**Proteome of Cupriavidus necator H16 strain 2074 grown on H2 and O2 at 0.05% CO2 (rows 1–200 of 1606)**

Cupriavidus necator H16 can live as a hydrogen-oxidising chemolithoautotroph, fixing CO2 via the Calvin–Benson–Bassham cycle. Strain 2074 is an engineered strain from work testing how native and heterologous inorganic carbon transporters, carbonic anhydrases and Rubisco forms support this growth mode. Whole cells were collected after 48 h of growth under hydrogen, oxygen and 0.05% CO2, close to atmospheric levels.

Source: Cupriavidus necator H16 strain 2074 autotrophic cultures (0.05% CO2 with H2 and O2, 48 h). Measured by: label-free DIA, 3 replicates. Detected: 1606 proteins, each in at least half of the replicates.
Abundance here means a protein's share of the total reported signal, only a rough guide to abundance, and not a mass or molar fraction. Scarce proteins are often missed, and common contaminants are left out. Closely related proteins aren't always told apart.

| gene name | accession | name | abundance (ppm) |
| --- | --- | --- | --- |
| cbbL2 | P42721 | Ribulose bisphosphate carboxylase large chain, plasmid | 120000 |
| groEL | Q0KDR7 | Chaperonin GroEL | 32000 |
| cbbS | Q59102 | Ribulose bisphosphate carboxylase small subunit, plasmid | 32000 |
| tuf1 | Q0K5Z9 | Elongation factor Tu | 25000 |
| cbbAP | Q59101 | Fructose-bisphosphate aldolase, plasmid | 20000 |
| cbbGP | P50322 | Glyceraldehyde-3-phosphate dehydrogenase, plasmid | 20000 |
| fbp3 | P19912 | Fructose-1,6-bisphosphatase class 1 3 | 16000 |
| cfxP | P19923 | Phosphoribulokinase, chromosomal | 15000 |
| cbbKC | P50319 | Phosphoglycerate kinase, chromosomal | 14000 |
| cbbTC | P21725 | Transketolase, chromosomal | 11000 |
| H16_A3402 | Q0K6A1 | Outer membrane protein (Porin) | 11000 |
| clpC2 | Q0K1F3 | ATP-dependent protease Clp, ATPase subunit | 9500 |
| rpoC | Q0K607 | DNA-directed RNA polymerase subunit beta' | 8900 |
| hoxF | P22317 | NAD-reducing hydrogenase HoxS subunit alpha | 8300 |
| H16_A3178 | Q0K6W8 | Probable histone H1-like protein (Alanine/lysin-rich protein) | 8300 |
| atpD | Q0K5M7 | ATP synthase subunit beta | 8100 |
| rpoB | Q0K606 | DNA-directed RNA polymerase subunit beta | 7400 |
| fusA | Q0K611 | Elongation factor G | 7400 |
| atpA | Q0K5M5 | ATP synthase subunit alpha | 6900 |
| H16_A0788 | Q0KDI6 | Outer membrane protein or related peptidoglycan-associated (Lipo)protein | 6700 |
| odhA | Q59106 | 2-oxoglutarate dehydrogenase E1 component | 6400 |
| ppsA | Q0KA33 | Phosphoenolpyruvate synthase | 6200 |
| H16_A0472 | Q0KEE9 | ABC-type transporter, periplasmic component: PAAT family | 6200 |
| maeB | Q0KCX7 | Malic enzyme (NADP) | 5800 |
| metE | Q0K0V6 | 5-methyltetrahydropteroyltriglutamate--homocysteine methyltransferase | 5500 |
| pdhA | Q59097 | Pyruvate dehydrogenase E1 component | 5400 |
| dnaK | Q0K757 | Chaperone protein DnaK | 5100 |
| acnA | Q0K8F1 | Aconitate hydratase | 4800 |
| sucC | Q0KE75 | Succinate--CoA ligase [ADP-forming] subunit beta | 4800 |
| cbbKP | P50320 | Phosphoglycerate kinase, plasmid | 4700 |
| rpsA | Q0KDH6 | 30S ribosomal protein S1 | 4300 |
| gdhA1 | Q0KEF0 | Glutamate dehydrogenase | 4200 |
| cbbAC | Q59100 | Fructose-bisphosphate aldolase, chromosomal | 4200 |
| hoxH | P22320 | NAD-reducing hydrogenase HoxS subunit beta | 4100 |
| phaA | P14611 | Acetyl-CoA acetyltransferase | 4000 |
| aceB | Q0K9K7 | Malate synthase | 4000 |
| pnp | Q0KCT4 | Polyribonucleotide nucleotidyltransferase | 3800 |
| cbxXC | P40118 | Protein CbxX, chromosomal | 3600 |
| cbbTP | P21726 | Transketolase, plasmid | 3600 |
| rplA | Q0K603 | Large ribosomal subunit protein uL1 | 3400 |
| rplB | Q0K622 | Large ribosomal subunit protein uL2 | 3200 |
| rpoA | Q0K645 | DNA-directed RNA polymerase subunit alpha | 3200 |
| H16_A1460 | Q0KBM6 | Alkyl hydroperoxide reductase C | 3100 |
| rpsB | Q0KA16 | Small ribosomal subunit protein uS2 | 3100 |
| gapA | Q0K700 | Glyceraldehyde-3-phosphate dehydrogenase | 3000 |
| cbbL1 | Q0K1E0 | Ribulose bisphosphate carboxylase large chain, chromosomal | 3000 |
| mdh | Q0K8F5 | Malate dehydrogenase | 3000 |
| maeA | Q0K6Z3 | Malic enzyme (NAD-binding) | 2900 |
| cisY | Q0K8G2 | Citrate synthase | 2800 |
| pcnB | Q0K765 | Poly(A) polymerase I | 2800 |
| rpsD | Q0K644 | Small ribosomal subunit protein uS4 | 2800 |
| H16_B1248 | Q0K1T6 | Bacterial DNA-binding protein, histone-like | 2700 |
| narG | Q7WX72 | Nitrate reductase (quinone) | 2700 |
| rpsC | Q0K625 | Small ribosomal subunit protein uS3 | 2600 |
| H16_A0083 | Q0KFI6 | Outer membrane protein (Porin) | 2600 |
| cbbB | Q0K1F2 | Formate dehydrogenase, alpha chain | 2600 |
| fbp2 | P19911 | Fructose-1,6-bisphosphatase class 1 2 | 2600 |
| icd2 | Q0JZW1 | Isocitrate dehydrogenase | 2500 |
| rplD | Q0K620 | Large ribosomal subunit protein uL4 | 2500 |
| tig | Q0KBK5 | Trigger factor | 2500 |
| nuoG | Q0KCS4 | NADH-quinone oxidoreductase | 2500 |
| H16_A0495 | Q0KEC6 | Ysc84 domain-containing protein | 2500 |
| acnB | Q0K3Q9 | Aconitate hydratase B | 2500 |
| livK2 | Q0K7B6 | ABC-type transporter, periplasmic component: HAAT family | 2400 |
| glnA1 | Q0K990 | Glutamine synthetase | 2400 |
| cafA2 | Q0K8K8 | Ribonuclease E | 2400 |
| odhL | P52992 | Dihydrolipoyl dehydrogenase | 2400 |
| htpG | Q0K8D7 | Chaperone protein HtpG | 2400 |
| tsf | Q0KA17 | Elongation factor Ts | 2400 |
| carB2 | Q0K8Y0 | Carbamoyl-phosphate synthase large chain | 2400 |
| cbbYC | P40119 | Protein CbbY, chromosomal | 2300 |
| sdhA | Q0K8F9 | Succinate dehydrogenase flavoprotein subunit | 2300 |
| ansA | Q0KAG0 | Glutaminase-asparaginase (Amidohydrolase) | 2300 |
| eno | Q0KCE2 | Enolase | 2300 |
| phaB | P14697 | Acetoacetyl-CoA reductase | 2300 |
| hoxG | P31891 | Uptake hydrogenase large subunit | 2200 |
| tyrB1 | Q0KCH9 | Aminotransferase | 2200 |
| hoxI | Q79IN9 | Cyclic nucleotide-binding domain-containing protein | 2100 |
| guaB | Q0KA41 | Inosine-5'-monophosphate dehydrogenase | 2100 |
| groES | Q0KDR8 | Co-chaperonin GroES | 2100 |
| pepck | Q0K5F4 | Phosphoenolpyruvate carboxykinase | 2100 |
| H16_A3298 | Q0K6J9 | ABC-type transporter, periplasmic component: PepT family | 2100 |
| infB | Q0K9B9 | Translation initiation factor IF-2 | 2100 |
| alaS | Q0K823 | Alanine--tRNA ligase | 2000 |
| rplC | Q0K619 | Large ribosomal subunit protein uL3 | 2000 |
| gltB1 | Q0K672 | Glutamate synthase | 2000 |
| nosZ | Q59105 | Nitrous-oxide reductase | 1900 |
| sucB | P52993 | Dihydrolipoyllysine-residue succinyltransferase component of 2-oxoglutarate dehydrogenase complex | 1900 |
| clpB1 | Q0K9H5 | Chaperone protein ClpB | 1900 |
| ileS | Q0K7A0 | Isoleucine--tRNA ligase | 1900 |
| prkA | Q0K3C7 | Serine protein kinase | 1800 |
| fixA | Q0KDG0 | Electron transfer flavoprotein beta-subunit | 1800 |
| hoxU | P22318 | NAD-reducing hydrogenase HoxS subunit gamma | 1800 |
| H16_A3688 | Q0K5H6 | Extracytoplasmic solute receptor protein | 1800 |
| opcL | Q0K7W6 | Peptidoglycan-associated protein | 1700 |
| ilvC | Q0KCU2 | Ketol-acid reductoisomerase (NADP(+)) | 1700 |
| tktA | Q0K6Z9 | Transketolase | 1700 |
| rplN | Q0K629 | Large ribosomal subunit protein uL14 | 1700 |
| dppA1b | Q0K9X2 | ABC-type transporter, periplasmic component: PepT family | 1700 |
| H16_A3108 | Q0K738 | Metalloregulation DNA-binding stress protein | 1700 |
| PHG028 | Q7WXT8 | Putative TonB-dependent outer membrane receptor | 1700 |
| pdhL | Q0KBV8 | Dihydrolipoyl dehydrogenase | 1700 |
| nusA | Q0K9B8 | Transcription termination/antitermination protein NusA | 1600 |
| lon | Q0KBK2 | Lon protease | 1600 |
| purA | Q0K972 | Adenylosuccinate synthetase | 1600 |
| gcvP | Q0K5P3 | Glycine dehydrogenase (decarboxylating) | 1600 |
| gmd | Q0K7P5 | GDP-mannose 4,6-dehydratase | 1600 |
| H16_A2944 | Q0K7K1 | Outer membrane protein peptidoglycan-associated(Lipo)proteins | 1500 |
| fabI1 | Q0K919 | Enoyl-[acyl-carrier-protein] reductase | 1500 |
| secA | Q0K6N3 | Protein translocase subunit SecA | 1500 |
| H16_B1102 | Q0K281 | Acetyl-CoA synthetase | 1500 |
| H16_A0085 | Q0KFI4 | Septum site-determining protein MinD | 1500 |
| sodA | Q0KE13 | Superoxide dismutase | 1500 |
| rplE | Q0K631 | Large ribosomal subunit protein uL5 | 1500 |
| fumA | Q0K8Q6 | Fumarate hydratase class I | 1500 |
| vacB | Q0K976 | Ribonuclease R | 1400 |
| argG | Q0JY61 | Argininosuccinate synthase | 1400 |
| tex | Q0KBQ7 | Transcriptional accessory protein | 1400 |
| glmS | Q0KF06 | Glutamine--fructose-6-phosphate aminotransferase [isomerizing] | 1400 |
| glyA | Q0K7W0 | Serine hydroxymethyltransferase | 1400 |
| rpsK | Q0K643 | Small ribosomal subunit protein uS11 | 1400 |
| porG | Q0K5W5 | Pyruvate-flavodoxin oxidoreductase | 1400 |
| rpsE | Q0K636 | Small ribosomal subunit protein uS5 | 1400 |
| fba | Q0KE54 | Fructose-1,6-bisphosphate aldolase | 1400 |
| hupB2 | Q0K5I0 | DNA-binding protein HU family | 1400 |
| H16_A3188 | Q0K6V8 | Hypothetical membrane spanning protein | 1400 |
| acsA | P31638 | Acetyl-coenzyme A synthetase | 1400 |
| aspS | Q0KEG8 | Aspartate--tRNA(Asp/Asn) ligase | 1300 |
| nrdA | Q0K6R1 | Ribonucleoside-diphosphate reductase | 1300 |
| cbbGC | P50321 | Glyceraldehyde-3-phosphate dehydrogenase, chromosomal | 1300 |
| rplF | Q0K634 | Large ribosomal subunit protein uL6 | 1300 |
| proS | Q0K6Q0 | Proline--tRNA ligase | 1300 |
| ilvB | Q0KCU4 | Acetolactate synthase | 1300 |
| pheT | Q0KBY8 | Phenylalanine--tRNA ligase beta subunit | 1300 |
| guaA | Q0KA43 | GMP synthase [glutamine-hydrolyzing] | 1300 |
| manC2 | Q0K7P0 | Mannose-1-phosphate guanylyltransferase | 1300 |
| bktB | Q0KBP1 | Beta-ketothiolase BktB | 1200 |
| hypB | P31902 | Hydrogenase maturation factor HypB | 1200 |
| tyrB2 | Q0K2A2 | Tyrosine aminotransferase | 1200 |
| hupB3 | Q0K1U9 | DNA-binding protein HU family | 1200 |
| adk | Q0KE20 | Adenylate kinase | 1200 |
| icd1 | Q0K790 | Isocitrate dehydrogenase | 1200 |
| prsA | Q0KEP8 | Ribose-phosphate pyrophosphokinase | 1200 |
| H16_A0558 | Q0KE64 | SnoaL-like domain-containing protein | 1200 |
| valS | Q0K841 | Valine--tRNA ligase | 1200 |
| typA | Q0K9D1 | 50S ribosomal subunit assembly factor BipA | 1200 |
| rplJ | Q0K604 | Large ribosomal subunit protein uL10 | 1200 |
| bamA | Q0KA24 | Outer membrane protein assembly factor BamA | 1200 |
| fdoG | Q0K184 | Formate dehydrogenase alpha subunit | 1200 |
| purD | Q0KD60 | Phosphoribosylamine--glycine ligase | 1200 |
| dapD | Q0KA05 | 2,3,4,5-tetrahydropyridine-2,6-dicarboxylate N-succinyltransferase | 1200 |
| pdhB | Q59098 | Dihydrolipoyllysine-residue acetyltransferase component of pyruvate dehydrogenase complex | 1200 |
| tyrS | Q0KED1 | Tyrosine--tRNA ligase | 1100 |
| ettA | Q0K6E2 | Energy-dependent translational throttle protein EttA | 1100 |
| hmp | P39662 | Flavohemoprotein | 1100 |
| ppc | Q0K7M4 | Phosphoenolpyruvate carboxylase | 1100 |
| nuoD | Q0KCS7 | NADH-quinone oxidoreductase subunit D | 1100 |
| rplS | Q0KD78 | Large ribosomal subunit protein bL19 | 1100 |
| narH | Q7WX71 | Respiratory nitrate reductase subunit | 1100 |
| gabD4 | Q0JZI5 | Succinate-semialdehyde dehydrogenase (NADP+) | 1100 |
| H16_A1919 | Q0KAF1 | Putative Lactaldehyde dehydrogenase | 1100 |
| purL | Q0KBH8 | Phosphoribosylformylglycinamidine synthase | 1100 |
| recA | Q0KE78 | Protein RecA | 1100 |
| H16_A3284 | Q0K6L3 | Outer membrane protein (Porin) | 1100 |
| accC2 | Q0K6X4 | Biotin carboxylase | 1100 |
| pyrG | Q0KCE5 | CTP synthase | 1100 |
| rpsI | Q0KED8 | Small ribosomal subunit protein uS9 | 1100 |
| metG | Q0K7K0 | Methionine--tRNA ligase | 1000 |
| H16_A0533 | Q0KE88 | Universal stress protein, UspA family | 1000 |
| pyk3 | Q0K2M2 | Pyruvate kinase | 1000 |
| adh | Q0KDL6 | Alcohol dehydrogenase | 1000 |
| H16_A3660 | Q0K5K4 | ABC-type transporter, periplasmic component | 1000 |
| gcvT | Q0K5P5 | Aminomethyltransferase | 1000 |
| H16_A3718 | Q0K5E7 | Probable extra-cytoplasmic solute receptor,putative component of transport system, tripartite tricarboxylate transport (TTT) family | 1000 |
| purH | Q0KEC0 | Bifunctional purine biosynthesis protein PurH | 1000 |
| ftsA | Q0K6M8 | Cell division protein FtsA | 1000 |
| H16_B0794 | Q0K338 | Extracytoplasmic solute receptor protein | 1000 |
| sdhB | Q0K8G0 | Succinate dehydrogenase iron-sulfur subunit | 1000 |
| rpsG | Q0K610 | Small ribosomal subunit protein uS7 | 1000 |
| trpD2 | Q0KER4 | Anthranilate phosphoribosyltransferase | 1000 |
| rpsL | Q0K609 | Small ribosomal subunit protein uS12 | 990 |
| gyrB | Q0KFR6 | DNA gyrase subunit B | 990 |
| uvrA2 | Q0K0W6 | Excinuclease ABC, ATPase subunit (A2) | 990 |
| H16_A0170 | Q0KF99 | Acetyl-CoA acetyltransferase | 980 |
| pdxH | Q0K7Z0 | Pyridoxine/pyridoxamine 5'-phosphate oxidase | 980 |
| copA | Q0JZ57 | Copper resistance protein A, multi-copper oxidase | 970 |
| rplO | Q0K638 | Large ribosomal subunit protein uL15 | 970 |
| H16_A1526 | Q0KBG3 | 3-hydroxyacyl-CoA dehydrogenase | 970 |
| H16_A3598 | Q0K5R5 | Glyoxylate carboligase | 960 |
| H16_A3262 | Q0K6N5 | Predicted ATPase, AAA+ superfamily | 960 |
| btuB | Q0K7H3 | Outer membrane cobalamin receptor, TonB dependent(BtuB) | 960 |
| pntAa3 | Q0K718 | NAD(P) transhydrogenase subunit alpha 1 | 950 |
| purB | Q0K722 | Adenylosuccinate lyase | 950 |
| cpaC3 | Q0KCZ6 | Flp pilus assembly protein secretin CpaC | 950 |
| clpA | Q0K794 | ATP-dependent protease Clp, ATPase subunit | 950 |
| cpaF2 | Q0K4T6 | Flp pilus assembly ATPase CpaF | 940 |
| sucD | Q0KE74 | Succinate--CoA ligase | 940 |
| rho | Q0K931 | Transcription termination factor Rho | 940 |
| H16_A1499 | Q0KBJ0 | Peptidyl-prolyl cis-trans isomerase | 940 |
| pepA | Q0K7F5 | Probable cytosol aminopeptidase | 930 |

Plasmid-encoded Rubisco large chain stands well above every other protein, with the small subunit and further Calvin cycle enzymes among the next most abundant. The chromosomal Rubisco large chain is also detected, though far less abundant than the plasmid copy.